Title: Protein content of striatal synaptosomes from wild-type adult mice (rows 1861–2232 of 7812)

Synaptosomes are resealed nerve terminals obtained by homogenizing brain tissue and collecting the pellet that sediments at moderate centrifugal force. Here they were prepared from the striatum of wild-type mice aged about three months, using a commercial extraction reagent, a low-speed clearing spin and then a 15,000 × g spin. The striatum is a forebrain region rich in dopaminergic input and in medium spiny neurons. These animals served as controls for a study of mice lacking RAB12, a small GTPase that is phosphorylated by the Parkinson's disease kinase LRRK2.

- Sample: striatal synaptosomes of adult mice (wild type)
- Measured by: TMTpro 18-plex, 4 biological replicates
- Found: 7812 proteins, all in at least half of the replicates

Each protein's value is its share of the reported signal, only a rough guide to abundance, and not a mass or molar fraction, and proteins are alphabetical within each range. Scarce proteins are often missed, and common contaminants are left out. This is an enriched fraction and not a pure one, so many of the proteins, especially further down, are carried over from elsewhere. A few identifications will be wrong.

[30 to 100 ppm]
RIKEN cDNA 1700037H04 gene (1700037H04Rik) [F8WIU1]; ATP-binding cassette sub-family D member 3 (Abcd3) [P55096]; Isobutyryl-CoA dehydrogenase, mitochondrial (Acad8) [Q9D7B6]; Very long-chain specific acyl-CoA dehydrogenase, mitochondrial (Acadvl) [P50544]; Acetyl-CoA acetyltransferase, cytosolic (Acat2) [Q8CAY6]; Acyl-coenzyme A thioesterase 11 (Acot11) [Q8VHQ9]; Medium-chain acyl-CoA ligase ACSF2, mitochondrial (Acsf2) [Q8VCW8]; Fatty acid CoA ligase Acsl3 (Acsl3) [Q9CZW4]; Acylphosphatase-2 (Acyp2) [P56375]; ATPase family gene 2 protein homolog A (Afg2a) [Q3UMC0]; Arf-GAP with GTPase, ANK repeat and PH domain-containing protein 2 (Agap2) [Q3UHD9]; Arf-GAP with GTPase, ANK repeat and PH domain-containing protein 3 (Agap3) [Q8VHH5]; 1-acyl-sn-glycerol-3-phosphate acyltransferase gamma (Agpat3) [Q9D517]; A-kinase anchor protein 12 (Akap12) [Q9WTQ5]; Aldo_ket_red domain-containing protein (Akr1b10) [Q8BIV6]; RAC-beta serine/threonine-protein kinase (Akt2) [Q60823]; Delta-1-pyrroline-5-carboxylate dehydrogenase, mitochondrial (Aldh4a1) [Q8CHT0]; AMP deaminase 2 (Ampd2) [Q9DBT5]; Anaphase-promoting complex subunit 5 (Anapc5) [Q8BTZ4]; MICOS complex subunit Mic27 (Apool) [Q78IK4]; Rho GTPase-activating protein 35 (Arhgap35) [Q91YM2]; Rho guanine nucleotide exchange factor 9 (Arhgef9) [Q3UTH8]; Arf-GAP with SH3 domain, ANK repeat and PH domain-containing protein 2 (Asap2) [E9PX52]; Astrotactin-1 (Astn1) [Q61137].
Caytaxin (Atcay) [Q8BHE3]; Bifunctional purine biosynthesis protein ATIC (Atic) [Q9CWJ9]; Large proline-rich protein BAG6 (Bag6) [Q9Z1R2]; 2-oxoisovalerate dehydrogenase subunit alpha (Bckdha) [Q3U3J1]; Breakpoint cluster region protein (Bcr) [Q6PAJ1]; BRI3-binding protein (Bri3bp) [Q8BXV2]; Serine/threonine-protein kinase BRSK2 (Brsk2) [Q69Z98]; BTB/POZ domain-containing protein 9 (Btbd9) [Q8C726]; Carbonic anhydrase 14 (Ca14) [Q9WVT6]; Calcium/calmodulin-dependent protein kinase kinase 1 (Camkk1) [Q8VBY2]; Cullin-associated NEDD8-dissociated protein 2 (Cand2) [Q6ZQ73]; Caprin-1 (Caprin1) [Q60865]; Caskin-2 (Caskin2) [Q8VHK1]; Voltage-dependent calcium channel beta subunit-associated regulatory protein (Cbarp) [Q66L44]; Cyclin-Y-like protein 1 (Ccnyl1) [D3YUJ3]; OX-2 membrane glycoprotein (Cd200) [O54901]; Serine/threonine-protein kinase MRCK beta (Cdc42bpb) [Q7TT50]; CDP-diacylglycerol--inositol 3-phosphatidyltransferase (Cdipt) [Q8VDP6]; Cyclin-dependent kinase 18 (Cdk18) [Q04899]; Protein CDV3 (Cdv3) [Q4VAA2]; CUGBP Elav-like family member 2 (Celf2) [V9GX43]; CUGBP Elav-like family member 6 (Celf6) [Q7TN33]; Cadherin EGF LAG seven-pass G-type receptor 2 (Celsr2) [Q9R0M0]; Centrosomal protein of 135 kDa (Cep135) [Q6P5D4].
Charged multivesicular body protein 3 (Chmp3) [Q9CQ10]; Cysteine and histidine-rich domain-containing protein 1 (Chordc1) [Q9D1P4]; Calcineurin B homologous protein 1 (Chp1) [P61022]; Muscarinic acetylcholine receptor M4 (Chrm4) [P32211]; CDGSH iron-sulfur domain-containing protein 3, mitochondrial (Cisd3) [B1AR13]; Calmegin (Clgn) [P52194]; Chloride intracellular channel protein 1 (Clic1) [Q9Z1Q5]; Metal transporter CNNM1 (Cnnm1) [A0A286YDL2]; Metal transporter CNNM4 (Cnnm4) [Q69ZF7]; Ciliary neurotrophic factor receptor subunit alpha (Cntfr) [O88507]; COP9 signalosome complex subunit 5 (Cops5) [O35864]; Casein kinase I isoform epsilon (Csnk1e) [Q9JMK2]; Cystatin-C (Cst3) [P21460]; Cubilin (Cubn) [Q9JLB4]; Cullin-2 (Cul2) [Q9D4H8]; Cullin-5 (Cul5) [Q9D5V5]; Cytochrome b5 (Cyb5a) [P56395]; Putative ATP-dependent RNA helicase Pl10 (D1Pas1) [P16381]; Dynactin subunit 3 (Dctn3) [Q9Z0Y1]; ATP-dependent RNA helicase DDX39A (Ddx39a) [Q8VDW0]; Spliceosome RNA helicase Ddx39b (Ddx39b) [Q9Z1N5]; ATP-dependent RNA helicase DDX3X (Ddx3x) [Q62167]; Deoxyguanosine kinase, mitochondrial (Dguok) [Q9QX60]; Dehydrogenase/reductase SDR family member 1 (Dhrs1) [Q99L04].
Dehydrogenase/reductase SDR family member 4 (Dhrs4) [Q99LB2]; MKIAA4062 protein (Diaph1) [Q5DTQ4]; Disco-interacting protein 2 homolog C (Dip2c) [E9PWR4]; Disks large-associated protein 1 (Dlgap1) [Q9D415]; Disks large-associated protein 4 (Dlgap4) [B1AZP2]; DnaJ homolog subfamily A member 3, mitochondrial (Dnaja3) [Q99M87]; DnaJ homolog subfamily A member 4 (Dnaja4) [Q9JMC3]; DnaJ homolog subfamily B member 1 (Dnajb1) [Q9QYJ3]; DnaJ homolog subfamily B member 4 (Dnajb4) [Q9D832]; Dedicator of cytokinesis protein 9 (Dock9) [E9QMR2]; D-aminoacyl-tRNA deacylase 1 (Dtd1) [Q9DD18]; 116 kDa U5 small nuclear ribonucleoprotein component (Eftud2) [O08810]; Interferon-induced, double-stranded RNA-activated protein kinase (Eif2ak2) [Q03963]; Eukaryotic translation initiation factor 3 subunit B (Eif3b) [Q8JZQ9]; Eukaryotic translation initiation factor 4 gamma 2 (Eif4g2) [Q62448]; ELAV-like protein 1 (Elavl1) [P70372]; ELAV-like protein 2 (Elavl2) [Q60899]; ELAV-like protein 4 (Elavl4) [Q61701]; Mammalian ependymin-related protein 1 (Epdr1) [Q99M71]; Ephrin type-A receptor 4 (Epha4) [Q03137]; Receptor protein-tyrosine kinase (Epha5) [E9PUQ0]; Bifunctional epoxide hydrolase 2 (Ephx2) [P34914]; Endoplasmic reticulum resident protein 44 (Erp44) [Q9D1Q6]; Exocyst complex component 5 (Exoc5) [Q3TPX4].
Oxaloacetate tautomerase FAHD1, mitochondrial (Fahd1) [Q8R0F8]; Constitutive coactivator of PPAR-gamma-like protein 1 (FAM120A) [Q6A0A9]; Protein FAM136A (Fam136a) [Q9CR98]; FERM, ARHGEF and pleckstrin domain-containing protein 1 (Farp1) [F8VPU2]; Farnesyl pyrophosphate synthase (Fdps) [Q920E5]; Four and a half LIM domains protein 1 (Fhl1) [P97447]; Peptidyl-prolyl cis-trans isomerase FKBP2 (Fkbp2) [P45878]; Formin-like protein 2 (Fmnl2) [A2APV2]; RNA-binding protein FXR1 (Fxr1) [Q61584]; Fragile X mental retardation syndrome-related protein 2 (Fxr2) [Q6P5B5]; Lysosomal alpha-glucosidase (Gaa) [P70699]; Gamma-aminobutyric acid receptor-associated protein-like 1 (Gabarapl1) [Q8R3R8]; Gamma-aminobutyric acid type B receptor subunit 1 (Gabbr1) [Q9WV18]; Glutamine amidotransferase-like class 1 domain-containing protein 1 (Gatd1) [Q8BFQ8]; Glutaryl-CoA dehydrogenase, mitochondrial (Gcdh) [Q60759]; Glutamate--cysteine ligase catalytic subunit (Gclc) [P97494]; GDNF family receptor alpha-2 (Gfra2) [O08842]; Growth hormone-inducible transmembrane protein (Ghitm) [Q91VC9]; Golgi apparatus protein 1 (Glg1) [Q61543]; Predicted gene 20441 (Gm20441) [G3UYJ7]; Predicted gene 43738 (Gm43738) [A0A0G2JEA5]; Galectin (Gm49486) [E9QAC6]; GMP reductase 1 (Gmpr) [Q9DCZ1]; GMP reductase 2 (Gmpr2) [Q99L27].
Guanine nucleotide-binding protein G(I)/G(S)/G(O) subunit gamma-5 (Gng5) [Q80SZ7]; Glucosamine-6-phosphate deaminase 1 (Gnpda1) [O88958]; Glucosamine-6-phosphate deaminase 2 (Gnpda2) [Q9CRC9]; Golgin subfamily A member 4 (Golga4) [Q91VW5]; G-protein coupled receptor-associated sorting protein 1 (Gprasp1) [Q5U4C1]; G-protein coupled receptor family C group 5 member B (Gprc5b) [Q923Z0]; Glutathione peroxidase 1 (Gpx1) [P11352]; Glyoxylate reductase/hydroxypyruvate reductase (Grhpr) [Q91Z53]; Metabotropic glutamate receptor 4 (Grm4) [Q68EF4]; Metabotropic glutamate receptor 8 (Grm8) [P47743]; Glutathione reductase, mitochondrial (Gsr) [P47791]; Glutathione S-transferase omega-1 (Gsto1) [O09131]; Histone H1.3 (H1-3) [P43277]; Histone H2B type 1-A (H2bc1) [P70696]; Histone H2B type 1-K (H2bc12) [Q8CGP1]; Histone H2B type 1-M (H2bc14) [P10854]; Histone H2B type 2-E (H2bc21) [Q64524]; Histone H2B type 3-B (H2bc26) [Q8CGP0]; H2B.U histone 2 (H2bu2) [Q9D2U9]; HAUS augmin-like complex subunit 5 (Haus5) [Q9D786]; Potassium/sodium hyperpolarization-activated cyclic nucleotide-gated channel 2 (Hcn2) [O88703]; Adenosine 5'-monophosphoramidase HINT3 (Hint3) [Q9CPS6]; High mobility group protein B1 (Hmgb1) [P63158]; Histamine N-methyltransferase (Hnmt) [Q91VF2].
Heterogeneous nuclear ribonucleoprotein H (Hnrnph1) [O35737]; Heterogeneous nuclear ribonucleoprotein H2 (Hnrnph2) [P70333]; Heterogeneous nuclear ribonucleoprotein L (Hnrnpl) [G5E924]; Heterogeneous nuclear ribonucleoprotein M (Hnrnpm) [Q9D0E1]; Heterogeneous nuclear ribonucleoprotein U (Hnrnpu) [Q8VEK3]; Huntingtin (Htt) [P42859]; E3 ubiquitin-protein ligase HUWE1 (Huwe1) [Q7TMY8]; Hyccin 2 (Hycc2) [Q8C729]; Insulin-degrading enzyme (Ide) [Q9JHR7]; Protein IMPACT (Impact) [O55091]; Importin-7 (Ipo7) [Q9EPL8]; IQ motif and SEC7 domain-containing protein 3 (Iqsec3) [Q3TES0]; Iron-responsive element-binding protein 2 (Ireb2) [Q811J3]; Iron-sulfur cluster assembly enzyme ISCU (Iscu) [Q9D7P6]; Isochorismatase domain-containing protein 2A (Isoc2a) [P85094]; Inositol-3-phosphate synthase 1 (Isyna1) [Q9JHU9]; Integrin beta-1-binding protein 1 (Itgb1bp1) [O35671]; Intersectin-2 (Itsn2) [Q9Z0R6]; Lysine--tRNA ligase (Kars) [Q8R2P8]; Potassium voltage-gated channel subfamily A member 4 (Kcna4) [Q61423]; Potassium voltage-gated channel subfamily A member 5 (Kcna5) [Q61762]; A-type voltage-gated potassium channel KCND1 (Kcnd1) [Q03719]; A-type voltage-gated potassium channel KCND2 (Kcnd2) [Q9Z0V2]; A-type voltage-gated potassium channel KCND3 (Kcnd3) [Q9Z0V1].
Potassium voltage-gated channel subfamily KQT member 2 (Kcnq2) [Q9Z351]; Kinesin-associated protein 3 (Kifap3) [P70188]; L-2-hydroxyglutarate dehydrogenase, mitochondrial (L2hgdh) [Q91YP0]; Lysosome-associated membrane glycoprotein 2 (Lamp2) [P17047]; Leucine carboxyl methyltransferase 1 (Lcmt1) [A2RTH5]; Prolow-density lipoprotein receptor-related protein 1 (Lrp1) [Q91ZX7]; Volume-regulated anion channel subunit LRRC8A (Lrrc8a) [Q80WG5]; Protein LSM12 (Lsm12) [Q9D0R8]; Tyrosine-protein kinase Lyn (Lyn) [P25911]; Acyl-protein thioesterase 2 (Lypla2) [Q9WTL7]; Microtubule-actin cross-linking factor 1 (Macf1) [E9PVY8]; Membrane-associated guanylate kinase, WW and PDZ domain-containing protein 2 (Magi2) [A0A0G2JE00]; MAP6 domain-containing protein 1 (Map6d1) [Q14BB9]; C-Jun-amino-terminal kinase-interacting protein 3 (Mapk8ip3) [Q9ESN9]; MAP/microtubule affinity-regulating kinase 4 (Mark4) [Q8CIP4]; Methionine--tRNA ligase, cytoplasmic (Mars1) [E9QB02]; Muscleblind-like protein 2 (Mbnl2) [Q8C181]; NADP-dependent malic enzyme (Me1) [P06801]; Enoyl-[acyl-carrier-protein] reductase, mitochondrial (Mecr) [Q9DCS3]; Mitofusin-1 (Mfn1) [Q811U4]; MICOS complex subunit MIC13 (Micos13) [Q8R404]; Calcium uptake protein 1, mitochondrial (Micu1) [Q8VCX5]; MKIAA0285 protein (mKIAA0285) [Q80U48]; Myeloid leukemia factor 2 (Mlf2) [Q99KX1].
Matrix metalloproteinase-16 (Mmp16) [Q9WTR0]; MAGUK p55 subfamily member 3 (Mpp3) [Q6XE40]; Myosin phosphatase Rho-interacting protein (Mprip) [Q5SWZ5]; Ras-related protein M-Ras (Mras) [O08989]; Small ribosomal subunit protein mS22 (Mrps22) [Q9CXW2]; Ribosome-recycling factor, mitochondrial (Mrrf) [Q9D6S7]; Mitochondrial amidoxime-reducing component 1 (Mtarc1) [Q9CW42]; Metaxin (Mtx3) [D3YTP3]; Myeloid-derived growth factor (Mydgf) [Q9CPT4]; Myosin, heavy polypeptide 13, skeletal muscle (Myh13) [B1AR69]; Unconventional myosin-X (Myo10) [F8VQB6]; Unconventional myosin-IXb (Myo9b) [Q9QY06]; Nuclear distribution protein nudE-like 1 (Ndel1) [Q9ERR1]; NADH dehydrogenase [ubiquinone] 1 alpha subcomplex subunit 12 (Ndufa12) [Q7TMF3]; NADH dehydrogenase [ubiquinone] 1 alpha subcomplex assembly factor 2 (Ndufaf2) [Q59J78]; Ndufb6 [Ndufb6_A71T]; Nectin-1 (Nectin1) [Q9JKF6]; Cysteine desulfurase (Nfs1) [Q9Z1J3]; Neuroligin-1 (Nlgn1) [Q99K10]; NmrA-like family domain-containing protein 1 (Nmral1) [Q8K2T1]; Nitric oxide synthase 1 (Nos1) [Q9Z0J4]; Neurexin-2 (Nrxn2) [E9Q7X7]; Nuclear migration protein nudC (Nudc) [O35685]; Diphosphoinositol polyphosphate phosphohydrolase 1 (Nudt3) [Q9JI46].
NACHT and WD repeat domain-containing protein 2 (Nwd2) [Q6P5U7]; Polyadenylate-binding protein (Pabpc4) [Q6PHQ9]; Poly(A)-binding protein, cytoplasmic 5 (Pabpc5) [Q8C7D3]; Phosphofurin acidic cluster sorting protein 2 (Pacs2) [Q3V3Q7]; MKIAA1400 protein (Pcdh10) [Q80TE2]; Ethanolamine-phosphate cytidylyltransferase (Pcyt2) [Q922E4]; 3',5'-cyclic-AMP phosphodiesterase 4A (Pde4a) [O89084]; [Pyruvate dehydrogenase (acetyl-transferring)] kinase isozyme 2, mitochondrial (Pdk2) [Q9JK42]; 3-phosphoinositide-dependent protein kinase 1 (Pdpk1) [Q9Z2A0]; Xaa-Pro dipeptidase (Pepd) [Q11136]; Period circadian protein homolog 1 (Per1) [O35973]; PEX5-related protein (Pex5l) [F8SLQ1]; Prefoldin subunit 2 (Pfdn2) [O70591]; Prefoldin subunit 4 (Pfdn4) [Q3UWL8]; Glycerol-3-phosphate phosphatase (Pgp) [Q8CHP8]; Phosphatase and actin regulator (Phactr2) [Q91VK6]; 14 kDa phosphohistidine phosphatase (Phpt1) [Q9DAK9]; PRKCA-binding protein (Pick1) [Q62083]; Cytoplasmic phosphatidylinositol transfer protein 1 (Pitpnc1) [Q8K4R4]; Membrane-associated phosphatidylinositol transfer protein 1 (Pitpnm1) [O35954]; Inactive phospholipase C-like protein 1 (Plcl1) [Q3USB7]; Plasmolipin (Pllp) [Q9DCU2]; Pyridoxal phosphate homeostasis protein (Plpbp) [Q9Z2Y8]; Phospholipid phosphatase-related protein type 3 (Plppr3) [Q7TPB0].
Phospholipid phosphatase-related protein type 4 (Plppr4) [Q7TME0]; Plexin-B2 (Plxnb2) [B2RXS4]; Purine nucleoside phosphorylase (Pnp) [P23492]; Inorganic pyrophosphatase 2, mitochondrial (Ppa2) [Q91VM9]; Peptidyl-prolyl cis-trans isomerase E (Ppie) [Q9QZH3]; Ppif [Ppif_R117K]; Serine/threonine-protein phosphatase 2A 56 kDa regulatory subunit gamma isoform (Ppp2r5c) [Q60996]; Prolyl endopeptidase (Prep) [Q9QUR6]; Prkcb [Prkcb_A451S]; Protein arginine N-methyltransferase 1 (Prmt1) [Q9JIF0]; Protein arginine N-methyltransferase 8 (Prmt8) [Q6PAK3]; Exopolyphosphatase PRUNE1 (Prune1) [Q8BIW1]; PH and SEC7 domain-containing protein 4 (Psd4) [Q8BLR5]; Proteasome subunit beta type-6 (Psmb6) [Q60692]; 26S proteasome non-ATPase regulatory subunit 1 (Psmd1) [Q3TXS7]; 26S proteasome non-ATPase regulatory subunit 13 (Psmd13) [Q9WVJ2]; 26S proteasome non-ATPase regulatory subunit 5 (Psmd5) [Q8BJY1]; 26S proteasome non-ATPase regulatory subunit 6 (Psmd6) [Q99JI4]; Small ribosomal subunit protein mS39 (Ptcd3) [Q14C51]; Prostaglandin-H2 D-isomerase (Ptgds) [O09114]; Parathymosin (Ptms) [Q9D0J8]; Protein tyrosine phosphatase type IVA 1 (Ptp4a1) [Q63739]; Protein tyrosine phosphatase type IVA 2 (Ptp4a2) [O70274]; Receptor-type tyrosine-protein phosphatase alpha (Ptpra) [P18052].
Glutathione S-transferase (Q7M0F4); Myosin phosphatase Rho-interacting protein (Q8C8T6); Ras-related protein Rab-21 (Rab21) [P35282]; Rab GTPase-binding effector protein 1 (Rabep1) [O35551]; Rab GTPase-activating protein 1 (Rabgap1) [A2AWA9]; Geranylgeranyl transferase type-2 subunit alpha (Rabggta) [Q9JHK4]; RAS protein activator-like 2 (Rasal2) [E9PW37]; Ras-specific guanine nucleotide-releasing factor 1 (Rasgrf1) [P27671]; Reticulocalbin-1 (Rcn1) [Q05186]; Reticulocalbin-2 (Rcn2) [Q8BP92]; Receptor expression-enhancing protein 2 (Reep2) [Q8VCD6]; RAB11-binding protein RELCH (Relch) [Q148V7]; RalBP1-associated Eps domain-containing protein 1 (Reps1) [O54916]; Regulator of G-protein signaling 17 (Rgs17) [Q9QZB0]; Regulator of G-protein signaling 19 (Rgs19) [Q9CX84]; Regulator of G-protein signaling 9 (Rgs9) [O54828]; Rho-related GTP-binding protein RhoQ (Rhoq) [Q8R527]; Rim1delta83-105 (rim1) [Q6BCW5]; Aminopeptidase B (Rnpep) [Q8VCT3]; Large ribosomal subunit protein eL19 (Rpl19) [P84099]; Large ribosomal subunit protein uL23 (Rpl23a) [P62751]; Large ribosomal subunit protein eL28 (Rpl28) [P41105]; Large ribosomal subunit protein eL29 (Rpl29) [P47915]; Large ribosomal subunit protein eL34 (Rpl34) [Q9D1R9].
Large ribosomal subunit protein eL33 (Rpl35a) [O55142]; Large ribosomal subunit protein P2 (Rplp2) [P99027]; Small ribosomal subunit protein uS12 (Rps23) [P62267]; Small ribosomal subunit protein uS7 (Rps5) [P97461]; Ras-related GTP-binding protein D (Rragd) [Q7TT45]; Ras-related protein R-Ras (Rras) [P10833]; Spliceosome associated factor 3, U4/U6 recycling protein (Sart3) [Q9JLI8]; Protein transport protein Sec31A (Sec31a) [Q3UPL0]; Translocation protein SEC63 homolog (Sec63) [Q8VHE0]; Small G protein signaling modulator 1 (Sgsm1) [Q8BPQ7]; SH3 domain-binding glutamic acid-rich-like protein 2 (Sh3bgrl2) [Q8BG73]; Endophilin-A3 (Sh3gl3) [Q62421]; Serine/threonine-protein kinase SIK3 (Sik3) [Q6P4S6]; Signal-induced proliferation-associated 1-like protein 1 (Sipa1l1) [Q8C0T5]; Solute carrier family 12 member 9 (Slc12a9) [Q99MR3]; Monocarboxylate transporter 1 (Slc16a1) [P53986]; Mitochondrial ornithine transporter 1 (Slc25a15) [Q9WVD5]; Mitochondrial carnitine/acylcarnitine carrier protein (Slc25a20) [Q9Z2Z6]; Proton-coupled zinc antiporter SLC30A9, mitochondrial (Slc30a9) [Q5IRJ6]; Zinc transporter SLC39A7 (Slc39a7) [Q31125]; Sodium-dependent proline transporter (Slc6a7) [Q6PGE7]; STE20-like serine/threonine-protein kinase (Slk) [O54988]; Stromal membrane-associated protein 2 (Smap2) [Q7TN29]; Alpha-1-syntrophin (Snta1) [Q61234].
Sorting nexin-6 (Snx6) [Q6P8X1]; Sorbin and SH3 domain-containing protein 1 (Sorbs1) [Q62417]; VPS10 domain-containing receptor SorCS2 (Sorcs2) [Q9EPR5]; SPARC-like protein 1 (Sparcl1) [P70663]; Cytospin-B (Specc1) [Q5SXY1]; SLIT-ROBO Rho GTPase-activating protein 2 (Srgap2) [Q91Z67]; Sorcin (Sri) [Q6P069]; Single-stranded DNA-binding protein, mitochondrial (Ssbp1) [Q9CYR0]; Signal transducer and activator of transcription 5A (Stat5a) [P42230]; Signal transducer and activator of transcription 5B (Stat5b) [P42232]; Stathmin-3 (Stmn3) [O70166]; Stomatin-like protein 2, mitochondrial (Stoml2) [Q99JB2]; Striatin-interacting protein 1 (Strip1) [Q8C079]; Striatin-interacting proteins 2 (Strip2) [Q8C9H6]; Striatin-3 (Strn3) [Q9ERG2]; Dolichyl-diphosphooligosaccharide--protein glycosyltransferase subunit STT3A (Stt3a) [P46978]; Syntaxin-8 (Stx8) [O88983]; Switch-associated protein 70 (Swap70) [Q6A028]; Serine/threonine-protein kinase TAO2 (Taok2) [Q6ZQ29]; TBC1 domain family member 17 (Tbc1d17) [Q8BYH7]; TBC1 domain family member 24 (Tbc1d24) [Q3UUG6]; Tubulin-folding cofactor B (Tbcb) [Q9D1E6]; Teneurin-4 (Tenm4) [Q3UHK6]; Terminal nucleotidyltransferase 5B (Tent5b) [Q8C152].
Testis-expressed protein 2 (Tex2) [Q6ZPJ0]; Transcription factor A, mitochondrial (Tfam) [P40630]; Transferrin receptor protein 1 (Tfrc) [Q62351]; Threonine synthase-like 1 (Thnsl1) [Q8BH55]; Mitochondrial import inner membrane translocase subunit Tim10 (Timm10) [P62073]; Tight junction protein ZO-2 (Tjp2) [A0A3B2WCN9]; Transmembrane emp24 domain-containing protein 2 (Tmed2) [Q9R0Q3]; Novel acetylcholine receptor chaperone (Tmem35a) [Q9D328]; Transmembrane protein 9B (Tmem9b) [Q9JJR8]; Thymosin beta-4 (Tmsb4x) [P20065]; Thioredoxin-related transmembrane protein 2 (Tmx2) [Q9D710]; Transportin-1 (Tnpo1) [Q8BFY9]; Mitochondrial import receptor subunit TOM40B (Tomm40l) [Q9CZR3]; Trafficking protein particle complex subunit 3 (Trappc3) [O55013]; Tripartite motif-containing protein 3 (Trim3) [Q9R1R2]; Tripartite motif-containing protein 42 (Trim42) [Q9D2H5]; Transient receptor potential cation channel subfamily V member 2 (Trpv2) [Q9WTR1]; Elongation factor Ts, mitochondrial (Tsfm) [Q9CZR8]; Protein tweety homolog 3 (Ttyh3) [Q6P5F7]; Thioredoxin-like protein 1 (Txnl1) [Q8CDN6]; Thioredoxin reductase 2, mitochondrial (Txnrd2) [Q9JLT4]; Ubiquitin-associated protein 2-like (Ubap2l) [Q80X50]; Ubiquitin-conjugating enzyme E2 D2 (Ube2d2) [P62838]; Ubiquilin-1 (Ubqln1) [Q8R317].
E3 ubiquitin-protein ligase UBR4 (Ubr4) [A2AN08]; Dlgap1 (from geneSymbol) (uc008dlk.2); Protein unc-13 homolog B (Unc13b) [A0A140LJ69]; RING finger protein unkempt homolog (Unk) [Q8BL48]; Ubiquitin carboxyl-terminal hydrolase 9Y (Usp9y) [F8VPU6]; Vacuolar protein sorting-associated protein 11 homolog (Vps11) [Q91W86]; Intermembrane lipid transfer protein VPS13A (Vps13a) [Q5H8C4]; Intermembrane lipid transfer protein VPS13C (Vps13c) [Q8BX70]; von Willebrand factor D and EGF domain-containing protein (Vwde) [A0A0N4SVZ4]; XK-related protein 4 (Xkr4) [Q5GH67]; Exportin-1 (Xpo1) [Q6P5F9]; Exportin-7 (Xpo7) [Q9EPK7].